Title: HOP Hsp70-Hsp90 organising protein in Plasmodium falciparum

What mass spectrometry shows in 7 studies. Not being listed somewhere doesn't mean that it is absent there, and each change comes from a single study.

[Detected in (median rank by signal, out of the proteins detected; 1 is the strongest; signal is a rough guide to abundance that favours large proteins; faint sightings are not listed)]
* stage V gametocytes: no. 99 of 2300 (1 study)
* asexual blood stage (Plasmodium falciparum with Homo sapiens): no. 160 of 5900 (1 study)
* ookinetes: no. 89 of 1400 (1 study)
* cultured cells: no. 270 of 3800 (2 studies, 230 to 310)
* gametocytes: no. 360 of 3300 (2 studies, 34 to 690)

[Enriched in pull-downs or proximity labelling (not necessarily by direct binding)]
* clathrin heavy chain-GFP pull-down vs untagged wild-type control pull-down [anti-GFP pull-downs from cytosol of Plasmodium falciparum 3D7-infected red blood cells]: quantified only in CHC-GFP (n=2)